**Oryza sativa Os03g0337600, Uroporphyrinogen decarboxylase 2, chloroplastic**

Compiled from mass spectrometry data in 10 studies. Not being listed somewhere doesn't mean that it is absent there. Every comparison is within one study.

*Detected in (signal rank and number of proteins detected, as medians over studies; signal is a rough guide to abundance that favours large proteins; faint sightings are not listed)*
* shoot — no. 470 of 4300 (1 study)
* shoot (Oryza sativa with Rhizoctonia solani) — no. 500 of 4300 (1 study)
* leaf — no. 620 of 4500 (8 studies, middle half 260 to 1000)
* seedling — no. 610 of 4200 (1 study)
* leaf (Oryza sativa with Magnaporthe oryzae) — no. 660 of 2300 (1 study)
* seed — no. 2500 of 6000 (1 study)

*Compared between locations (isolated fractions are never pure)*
* seed vs leaf, in Oryza sativa: 3.2× lower (n=3)